# C4B63_44g188 C2 domain-containing protein, Trypanosoma cruzi

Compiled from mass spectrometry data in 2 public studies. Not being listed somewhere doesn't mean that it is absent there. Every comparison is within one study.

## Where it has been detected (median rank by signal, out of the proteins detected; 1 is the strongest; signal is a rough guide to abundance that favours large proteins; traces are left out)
trypomastigotes; #610 of 2300 (1 study)
cultured cells (Trypanosoma cruzi with Rattus norvegicus); #2100 of 3100 (1 study)
cultured cells; #2100 of 3200 (1 study)

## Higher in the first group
metacyclic trypomastigotes vs epimastigotes, in Trypanosoma cruzi Sylvio X10 metacyclic trypomastigotes purified from culture vs Trypanosoma cruzi Sylvio X10 epimastigotes from axenic culture: 3.4x (n=4)
cell-derived trypomastigotes vs epimastigotes, in Trypanosoma cruzi Sylvio X10 cell culture-derived trypomastigotes from infected H9-C2 cardiomyocyte cultures vs Trypanosoma cruzi Sylvio X10 epimastigotes from axenic culture: 1.8x (n=4)